Escherichia coli clinical isolate 3 (wild type): whole-cell proteome at early stationary phase (1 to 215 of 2157)

Cells of a third cystobactamid-susceptible Escherichia coli clinical isolate were harvested at early stationary phase and lysed whole for label-free DIA proteomics. Cystobactamids block bacterial type II topoisomerases, and a resistant derivative of this isolate was generated for comparison.

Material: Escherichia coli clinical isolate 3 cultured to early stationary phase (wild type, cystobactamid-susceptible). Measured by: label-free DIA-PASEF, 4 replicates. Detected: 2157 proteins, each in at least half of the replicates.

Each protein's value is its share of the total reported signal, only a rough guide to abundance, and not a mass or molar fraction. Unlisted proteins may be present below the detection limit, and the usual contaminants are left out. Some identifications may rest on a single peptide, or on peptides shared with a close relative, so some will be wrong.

1. rpmH – Large ribosomal subunit protein bL34 [P0A7P5] | 17000 ppm
2. ompA – Outer membrane protein A [P0A910] | 17000 ppm
3. adhE – Bifunctional aldehyde-alcohol dehydrogenase AdhE [P0A9Q7] | 15000 ppm
4. rpsC – Small ribosomal subunit protein uS3 [P0A7V3] | 10000 ppm
5. rpsR – Small ribosomal subunit protein bS18 [P0A7T7] | 10000 ppm
6. eno – Enolase [P0A6P9] | 8700 ppm
7. rpsE – Small ribosomal subunit protein uS5 [P0A7W1] | 8700 ppm
8. dnaK – Chaperone protein DnaK [P0A6Y8] | 8600 ppm
9. rpsD – Small ribosomal subunit protein uS4 [P0A7V8] | 8500 ppm
10. gapA – Glyceraldehyde-3-phosphate dehydrogenase A [P0A9B2] | 8500 ppm
11. rspA – Starvation-sensing protein RspA [P38104] | 8200 ppm
12. tufB – Elongation factor Tu 2 [P0CE48] | 8100 ppm
13. rpsI – Small ribosomal subunit protein uS9 [P0A7X3] | 8000 ppm
14. acpP – Acyl carrier protein [P0A6A8] | 7700 ppm
15. ydfI – Uncharacterized oxidoreductase YdfI [P77260] | 7500 ppm
16. rplV – Large ribosomal subunit protein uL22 [P61175] | 7400 ppm
17. rplD – Large ribosomal subunit protein uL4 [P60723] | 7100 ppm
18. rplX – Large ribosomal subunit protein uL24 [P60624] | 7000 ppm
19. pflB – Formate acetyltransferase 1 [P09373] | 6700 ppm
20. tnaA – Tryptophanase [P0A853] | 6300 ppm
21. rplM – Large ribosomal subunit protein uL13 [P0AA10] | 6200 ppm
22. sra – Stationary-phase-induced ribosome-associated protein [P68191] | 6000 ppm
23. rpsM – Small ribosomal subunit protein uS13 [P0A7S9] | 6000 ppm
24. rplR – Large ribosomal subunit protein uL18 [P0C018] | 5900 ppm
25. rpoA – DNA-directed RNA polymerase subunit alpha [P0A7Z4] | 5700 ppm
26. rplK – Large ribosomal subunit protein uL11 [P0A7J7] | 5400 ppm
27. rpmB – Large ribosomal subunit protein bL28 [P0A7M2] | 5200 ppm
28. rpsQ – Small ribosomal subunit protein uS17 [P0AG63] | 5000 ppm
29. rplS – Large ribosomal subunit protein bL19 [P0A7K6] | 4900 ppm
30. rpsB – Small ribosomal subunit protein uS2 [P0A7V0] | 4900 ppm
31. deoC – Deoxyribose-phosphate aldolase [P0A6L0] | 4800 ppm
32. dxs – 1-deoxy-D-xylulose-5-phosphate synthase [P77488] | 4600 ppm
33. rpoC – DNA-directed RNA polymerase subunit beta' [P0A8T7] | 4600 ppm
34. rpmD – Large ribosomal subunit protein uL30 [P0AG51] | 4500 ppm
35. rplC – Large ribosomal subunit protein uL3 [P60438] | 4500 ppm
36. fusA – Elongation factor G [P0A6M8] | 4500 ppm
37. yfbU – UPF0304 protein YfbU [P0A8W8] | 4400 ppm
38. groEL – Chaperonin GroEL [P0A6F5] | 4400 ppm
39. dps – DNA protection during starvation protein [P0ABT2] | 4300 ppm
40. rplN – Large ribosomal subunit protein uL14 [P0ADY3] | 4300 ppm
41. sucD – Succinate--CoA ligase [ADP-forming] subunit alpha [P0AGE9] | 4300 ppm
42. efp – Elongation factor P [P0A6N4] | 4300 ppm
43. rplQ – Large ribosomal subunit protein bL17 [P0AG44] | 4200 ppm
44. tktA – Transketolase 1 [P27302] | 4200 ppm
45. rpsG – Small ribosomal subunit protein uS7 [P02359] | 4200 ppm
46. gpmA – 2,3-bisphosphoglycerate-dependent phosphoglycerate mutase [P62707] | 4200 ppm
47. ygaM – Uncharacterized protein YgaM [P0ADQ7] | 3900 ppm
48. aspA – Aspartate ammonia-lyase [P0AC38] | 3800 ppm
49. fabB – 3-oxoacyl-[acyl-carrier-protein] synthase 1 [P0A953] | 3800 ppm
50. crr – PTS system glucose-specific EIIA component [P69783] | 3800 ppm
51. gadC – Glutamate/gamma-aminobutyrate antiporter [P63235] | 3700 ppm
52. pgk – Phosphoglycerate kinase [P0A799] | 3700 ppm
53. rpmF – Large ribosomal subunit protein bL32 [P0A7N4] | 3700 ppm
54. rplF – Large ribosomal subunit protein uL6 [P0AG55] | 3600 ppm
55. rpoB – DNA-directed RNA polymerase subunit beta [P0A8V2] | 3600 ppm
56. pta – Phosphate acetyltransferase [P0A9M8] | 3600 ppm
57. rplA – Large ribosomal subunit protein uL1 [P0A7L0] | 3600 ppm
58. pepT – Peptidase T [P29745] | 3600 ppm
59. frdA – Fumarate reductase flavoprotein subunit [P00363] | 3600 ppm
60. rpmG – Large ribosomal subunit protein bL33 [P0A7N9] | 3600 ppm
61. frdB – Fumarate reductase iron-sulfur subunit [P0AC47] | 3500 ppm
62. grpE – Protein GrpE [P09372] | 3500 ppm
63. lpp – Major outer membrane lipoprotein Lpp [P69776] | 3500 ppm
64. elaB – Protein ElaB [P0AEH5] | 3400 ppm
65. minE – Cell division topological specificity factor [P0A734] | 3400 ppm
66. talA – Transaldolase A [P0A867] | 3400 ppm
67. sucC – Succinate--CoA ligase [ADP-forming] subunit beta [P0A836] | 3300 ppm
68. ettA – Energy-dependent translational throttle protein EttA [P0A9W3] | 3200 ppm
69. talB – Transaldolase B [P0A870] | 3200 ppm
70. acnA – Aconitate hydratase A [P25516] | 3200 ppm
71. icd – Isocitrate dehydrogenase [NADP] [P08200] | 3100 ppm
72. rplB – Large ribosomal subunit protein uL2 [P60422] | 3100 ppm
73. grxD – Glutaredoxin 4 [P0AC69] | 3100 ppm
74. pckA – Phosphoenolpyruvate carboxykinase (ATP) [P22259] | 3000 ppm
75. ptsI – Phosphoenolpyruvate-protein phosphotransferase [P08839] | 3000 ppm
76. yggE – Uncharacterized protein YggE [P0ADS6] | 3000 ppm
77. tsf – Elongation factor Ts [P0A6P1] | 3000 ppm
78. yebC – Probable transcriptional regulatory protein YebC [P0A8A0] | 3000 ppm
79. fabG – 3-oxoacyl-[acyl-carrier-protein] reductase FabG [P0AEK2] | 2900 ppm
80. ftnA – Bacterial non-heme ferritin [P0A998] | 2900 ppm
81. deoD – Purine nucleoside phosphorylase DeoD-type [P0ABP8] | 2900 ppm
82. gcvT – Aminomethyltransferase [P27248] | 2800 ppm
83. ihfB – Integration host factor subunit beta [P0A6Y1] | 2800 ppm
84. rplO – Large ribosomal subunit protein uL15 [P02413] | 2800 ppm
85. glpK – Glycerol kinase [P0A6F3] | 2800 ppm
86. rspB – Starvation-sensing protein RspB [P38105] | 2800 ppm
87. aceE – Pyruvate dehydrogenase E1 component [P0AFG8] | 2800 ppm
88. rpsN – Small ribosomal subunit protein uS14 [P0AG59] | 2700 ppm
89. rplE – Large ribosomal subunit protein uL5 [P62399] | 2700 ppm
90. ahpF – Alkyl hydroperoxide reductase subunit F [P35340] | 2600 ppm
91. sucA – 2-oxoglutarate dehydrogenase E1 component [P0AFG3] | 2600 ppm
92. mdh – Malate dehydrogenase [P61889] | 2600 ppm
93. rpsU – Small ribosomal subunit protein bS21 [P68679] | 2500 ppm
94. nuoG – NADH-quinone oxidoreductase subunit G [P33602] | 2500 ppm
95. asnA – Aspartate--ammonia ligase [P00963] | 2500 ppm
96. rpsF – Small ribosomal subunit protein bS6 [P02358] | 2500 ppm
97. infB – Translation initiation factor IF-2 [P0A705] | 2500 ppm
98. rho – Transcription termination factor Rho [P0AG30] | 2500 ppm
99. lipA – Lipoyl synthase [P60716] | 2500 ppm
100. pfkA – ATP-dependent 6-phosphofructokinase isozyme 1 [P0A796] | 2400 ppm
101. rplL – Large ribosomal subunit protein bL12 [P0A7K2] | 2400 ppm
102. fbaA – Fructose-bisphosphate aldolase class 2 [P0AB71] | 2400 ppm
103. acnB – Aconitate hydratase B [P36683] | 2400 ppm
104. aspC – Aspartate aminotransferase [P00509] | 2300 ppm
105. sucB – Dihydrolipoyllysine-residue succinyltransferase component of 2-oxoglutarate dehydrogenase complex [P0AFG6] | 2300 ppm
106. tpiA – Triosephosphate isomerase [P0A858] | 2300 ppm
107. uspG – Universal stress protein UP12 [P39177] | 2300 ppm
108. hslV – ATP-dependent protease subunit HslV [P0A7B8] | 2300 ppm
109. sdhA – Succinate dehydrogenase flavoprotein subunit [P0AC41] | 2300 ppm
110. gltX – Glutamate--tRNA ligase [P04805] | 2200 ppm
111. rpsJ – Small ribosomal subunit protein uS10 [P0A7R5] | 2200 ppm
112. tyrS – Tyrosine--tRNA ligase [P0AGJ9] | 2200 ppm
113. groES – Co-chaperonin GroES [P0A6F9] | 2200 ppm
114. tig – Trigger factor [P0A850] | 2100 ppm
115. mdtE – Multidrug resistance protein MdtE [P37636] | 2100 ppm
116. atpH – ATP synthase subunit delta [P0ABA4] | 2100 ppm
117. rplJ – Large ribosomal subunit protein uL10 [P0A7J3] | 2100 ppm
118. gnd – 6-phosphogluconate dehydrogenase, decarboxylating [P00350] | 2000 ppm
119. srmB – ATP-dependent RNA helicase SrmB [P21507] | 2000 ppm
120. ycaN – Uncharacterized HTH-type transcriptional regulator YcaN [P75836] | 2000 ppm
121. fdnG – Formate dehydrogenase, nitrate-inducible, major subunit [P24183] | 2000 ppm
122. dapD – 2,3,4,5-tetrahydropyridine-2,6-dicarboxylate N-succinyltransferase [P0A9D8] | 2000 ppm
123. mltA – Membrane-bound lytic murein transglycosylase A [P0A935] | 2000 ppm
124. rpsK – Small ribosomal subunit protein uS11 [P0A7R9] | 1900 ppm
125. spy – Periplasmic chaperone Spy [P77754] | 1900 ppm
126. rplU – Large ribosomal subunit protein bL21 [P0AG48] | 1900 ppm
127. aceF – Dihydrolipoyllysine-residue acetyltransferase component of pyruvate dehydrogenase complex [P06959] | 1900 ppm
128. fbaB – Fructose-bisphosphate aldolase class 1 [P0A991] | 1900 ppm
129. glnA – Glutamine synthetase [P0A9C5] | 1900 ppm
130. cydA – Cytochrome bd-I ubiquinol oxidase subunit 1 [P0ABJ9] | 1900 ppm
131. gltA – Citrate synthase [P0ABH7] | 1900 ppm
132. era – GTPase Era [P06616] | 1900 ppm
133. yqjD – Uncharacterized protein YqjD [P64581] | 1800 ppm
134. ydjA – Putative NAD(P)H nitroreductase YdjA [P0ACY1] | 1800 ppm
135. rpsH – Small ribosomal subunit protein uS8 [P0A7W7] | 1800 ppm
136. fumA – Fumarate hydratase class I, aerobic [P0AC33] | 1800 ppm
137. tktB – Transketolase 2 [P33570] | 1800 ppm
138. lysU – Lysine--tRNA ligase, heat inducible [P0A8N5] | 1800 ppm
139. ahpC – Alkyl hydroperoxide reductase C [P0AE08] | 1800 ppm
140. clpB – Chaperone protein ClpB [P63284] | 1700 ppm
141. rpsT – Small ribosomal subunit protein bS20 [P0A7U7] | 1700 ppm
142. rmf – Ribosome modulation factor [P0AFW2] | 1700 ppm
143. aceA – Isocitrate lyase [P0A9G6] | 1700 ppm
144. infC – Translation initiation factor IF-3 [P0A707] | 1700 ppm
145. pykF – Pyruvate kinase I [P0AD61] | 1700 ppm
146. speA – Biosynthetic arginine decarboxylase [P21170] | 1700 ppm
147. hyaB – Hydrogenase-1 large chain [P0ACD8] | 1700 ppm
148. rpmC – Large ribosomal subunit protein uL29 [P0A7M6] | 1700 ppm
149. sufC – Probable ATP-dependent transporter SufC [P77499] | 1600 ppm
150. lon – Lon protease [P0A9M0] | 1600 ppm
151. grcA – Autonomous glycyl radical cofactor [P68066] | 1600 ppm
152. gadA – Glutamate decarboxylase alpha [P69908] | 1600 ppm
153. cydB – Cytochrome bd-I ubiquinol oxidase subunit 2 [P0ABK2] | 1600 ppm
154. rplT – Large ribosomal subunit protein bL20 [P0A7L3] | 1600 ppm
155. rplY – Large ribosomal subunit protein bL25 [P68919] | 1600 ppm
156. fdoG – Formate dehydrogenase-O major subunit [P32176] | 1600 ppm
157. rpoD – RNA polymerase sigma factor RpoD [P00579] | 1600 ppm
158. ybjP – Uncharacterized lipoprotein YbjP [P75818] | 1500 ppm
159. yfcD – Uncharacterized Nudix hydrolase YfcD [P65556] | 1500 ppm
160. nfsB – Oxygen-insensitive NAD(P)H nitroreductase [P38489] | 1500 ppm
161. hflC – Modulator of FtsH protease HflC [P0ABC3] | 1500 ppm
162. hslU – ATP-dependent protease ATPase subunit HslU [P0A6H5] | 1500 ppm
163. atpG – ATP synthase gamma chain [P0ABA6] | 1500 ppm
164. luxS – S-ribosylhomocysteine lyase [P45578] | 1500 ppm
165. glnS – Glutamine--tRNA ligase [P00962] | 1500 ppm
166. atpA – ATP synthase subunit alpha [P0ABB0] | 1500 ppm
167. poxB – Pyruvate dehydrogenase [ubiquinone] [P07003] | 1400 ppm
168. slp – Outer membrane protein Slp [P37194] | 1400 ppm
169. prs – Ribose-phosphate pyrophosphokinase [P0A717] | 1400 ppm
170. pheS – Phenylalanine--tRNA ligase alpha subunit [P08312] | 1400 ppm
171. serS – Serine--tRNA ligase [P0A8L1] | 1400 ppm
172. purA – Adenylosuccinate synthetase [P0A7D4] | 1400 ppm
173. alaS – Alanine--tRNA ligase [P00957] | 1400 ppm
174. gyrA – DNA gyrase subunit A [P0AES4] | 1400 ppm
175. rpsO – Small ribosomal subunit protein uS15 [P0ADZ4] | 1400 ppm
176. rpmE – Large ribosomal subunit protein bL31 [P0A7M9] | 1400 ppm
177. yeiP – Elongation factor P-like protein [P0A6N8] | 1400 ppm
178. tolC – Outer membrane protein TolC [P02930] | 1400 ppm
179. cbpM – Chaperone modulatory protein CbpM [P63264] | 1400 ppm
180. msrA – Peptide methionine sulfoxide reductase MsrA [P0A744] | 1400 ppm
181. accA – Acetyl-coenzyme A carboxylase carboxyl transferase subunit alpha [P0ABD5] | 1300 ppm
182. gadB – Glutamate decarboxylase beta [P69910] | 1300 ppm
183. ribC – Riboflavin synthase [P0AFU8] | 1300 ppm
184. nagZ – Beta-hexosaminidase [P75949] | 1300 ppm
185. cbl – HTH-type transcriptional regulator cbl [Q47083] | 1300 ppm
186. rplP – Large ribosomal subunit protein uL16 [P0ADY7] | 1300 ppm
187. arcA – Aerobic respiration control protein ArcA [P0A9Q1] | 1300 ppm
188. lpxA – Acyl-[acyl-carrier-protein]--UDP-N-acetylglucosamine O-acyltransferase [P0A722] | 1300 ppm
189. galK – Galactokinase [P0A6T3] | 1300 ppm
190. skp – Chaperone protein Skp [P0AEU7] | 1300 ppm
191. rplW – Large ribosomal subunit protein uL23 [P0ADZ0] | 1300 ppm
192. csrA – Carbon storage regulator [P69913] | 1300 ppm
193. mgsA – Methylglyoxal synthase [P0A731] | 1300 ppm
194. def – Peptide deformylase [P0A6K3] | 1300 ppm
195. yjbJ – UPF0337 protein YjbJ [P68206] | 1300 ppm
196. ndk – Nucleoside diphosphate kinase [P0A763] | 1300 ppm
197. aspS – Aspartate--tRNA ligase [P21889] | 1300 ppm
198. gabT – 4-aminobutyrate aminotransferase GabT [P22256] | 1300 ppm
199. yhfA – Protein YhfA [P0ADX1] | 1200 ppm
200. yeaG – Serine/threonine kinase YeaG [P0ACY3] | 1200 ppm
201. malP – Maltodextrin phosphorylase [P00490] | 1200 ppm
202. manX – PTS system mannose-specific EIIAB component [P69797] | 1200 ppm
203. panC – Pantothenate synthetase [P31663] | 1200 ppm
204. glgC – Glucose-1-phosphate adenylyltransferase [P0A6V1] | 1200 ppm
205. ompR – DNA-binding dual transcriptional regulator OmpR [P0AA16] | 1200 ppm
206. galU – UTP--glucose-1-phosphate uridylyltransferase [P0AEP3] | 1200 ppm
207. wrbA – NAD(P)H dehydrogenase (quinone) [P0A8G6] | 1200 ppm
208. maeB – NADP-dependent malic enzyme [P76558] | 1100 ppm
209. atpD – ATP synthase subunit beta [P0ABB4] | 1100 ppm
210. dsdA – D-serine dehydratase [P00926] | 1100 ppm
211. rplI – Large ribosomal subunit protein bL9 [P0A7R1] | 1100 ppm
212. purC – Phosphoribosylaminoimidazole-succinocarboxamide synthase [P0A7D7] | 1100 ppm
213. uspA – Universal stress protein A [P0AED0] | 1100 ppm
214. ffh – Signal recognition particle protein [P0AGD7] | 1100 ppm
215. nfuA – Fe/S biogenesis protein NfuA [P63020] | 1100 ppm

Besides the usual ribosomal proteins, OmpA, chaperones and glycolytic enzymes, this isolate places the starvation-sensing protein RspA and the oxidoreductase YdfI among its most abundant proteins, alongside tryptophanase TnaA. RspA and YdfI are strain-specific features rather than general traits of E. coli.